== MIER2 (Mesoderm induction early response protein 2), Homo sapiens ==

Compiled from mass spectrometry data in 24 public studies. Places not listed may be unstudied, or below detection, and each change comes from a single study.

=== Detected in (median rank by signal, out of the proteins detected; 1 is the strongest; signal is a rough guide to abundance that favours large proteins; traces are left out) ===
cancer cell lines | rank 3900 of 7300 (1 study)
LM2 cells | rank 4800 of 7100 (1 study)
THP-1 macrophages | rank 4900 of 7100 (1 study)
T-REx-293 cells | rank 5600 of 8900 (1 study)
U2OS cells | rank 5400 of 8000 (1 study)
SNU-C5 cells (Homo sapiens with Escherichia coli) | rank 6000 of 9100 (1 study)
MIA PaCa-2 cells | rank 5900 of 8600 (1 study)
A549 cells | rank 6000 of 8600 (2 studies, 5600 to 6400)
SK-MEL-28 cells | rank 7300 of 11000 (1 study)

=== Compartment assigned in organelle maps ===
nucleosol | HCC827 cells, NCI-H322 cells

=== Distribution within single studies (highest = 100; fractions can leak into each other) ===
urinary tract cancer cells 100, bone cancer cell lines 81, soft tissue cancer cell lines 79, endometrium cancer cell lines 73, down to haematopoietic and lymphoid cancer cell lines 33

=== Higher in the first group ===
human HEK293 wild-type cells | hypoxia (1% O2, 1 week) vs normoxia (21% O2) | 1.6x (n=3)
human HMC3 microglial cells | narciclasine (24 h) vs DMSO | 1.7x (n=3)
human IMR90 lung fibroblasts | 8 uM Bortezomib (4 h) vs untreated, senescent cells | 1.5x (n=4)
H9 human embryonic stem cells differentiating into induced neurons by NGN2 induction | day 1 vs day 0 of neuronal differentiation | 1.9x (n=2)
H9 human embryonic stem cells differentiating into induced neurons by NGN2 induction | day 2 vs day 0 of neuronal differentiation | 1.7x (n=2)
H9 human embryonic stem cells differentiating into induced neurons by NGN2 induction | day 4 vs day 0 of neuronal differentiation | 1.5x (n=2)
H9 human embryonic stem cells differentiating into induced neurons by NGN2 induction | day 6 vs day 0 of neuronal differentiation | 1.4x (n=2)
chronically BRAF-inhibitor adapted human K029A melanoma cells | pitavastatin (24 h) vs DMSO, in LacZ-expressing cells | 2.5x (n=3)

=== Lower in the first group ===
human HCT116 cells with auxin-inducible degron-tagged UPF1 | auxin-induced UPF1 depletion (24 h) vs DMSO | 1.5x (n=4)
proliferative early-passage human IMR90 lung fibroblasts | serum starvation (0.01% FBS, 1 day) vs complete medium | 2.2x (n=3)
human NB1 neuroblastoma cells | ALKAL2 with lorlatinib vs ALKAL2 alone, 24 h | 1.4x (n=2)
human PaTu-8988T pancreatic cancer cells | 5 uM brequinar (24 h) vs DMSO | 1.5x (n=3)
PMA-differentiated human THP-1 macrophages | MVA infection (4 h) vs mock-infected (4 h) | 1.4x (n=2)
PMA-differentiated human THP-1 macrophages | MVA infection (12 h) vs mock-infected (12 h) | 1.9x (n=2)
PMA-differentiated human THP-1 macrophages | MVA infection with cytosine arabinoside (12 h) vs mock-infected (12 h) | 1.8x (n=2)
PMA-differentiated human THP-1 macrophages | heat-inactivated MVA (12 h) vs mock-infected (12 h) | 1.5x (n=2)

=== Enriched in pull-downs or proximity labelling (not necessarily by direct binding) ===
anti-HA pull-downs from human cultured cells arrested in mitosis with nocodazole and treated with BI-2536 | PLK1-3HA pull-down vs control pull-down | quantified only in PLK1-3HA (n=6)
anti-FLAG pull-downs from human HAP1 cells | HDAC1-FLAG pull-down vs control pull-down | quantified only in HDAC1-FLAG (n=3)

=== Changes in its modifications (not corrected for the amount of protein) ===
S11 phosphorylation (Q8N344): human Jurkat T cells | activation for 6 h vs unstimulated | 1.9x higher (n=3)
S181 phosphorylation (Q8N344): human A549 cells | HBSS starvation (1 h) vs fed DMEM | 2.1x lower (n=6)